## GFPT1 (Glutamine--fructose-6-phosphate transaminase 1) in Chlorocebus sabaeus

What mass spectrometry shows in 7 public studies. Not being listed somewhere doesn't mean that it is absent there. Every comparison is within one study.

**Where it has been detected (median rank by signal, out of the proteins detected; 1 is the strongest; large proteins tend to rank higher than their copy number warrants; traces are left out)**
• Vero E6 cells (Chlorocebus sabaeus with Severe acute respiratory syndrome coronavirus 2) — no. 360 of 2900 (6 studies, 200 to 1600)
• COS-7 cells — no. 1400 of 7900 (1 study)
• Vero E6 cells — no. 1200 of 5100 (2 studies, 680 to 1700)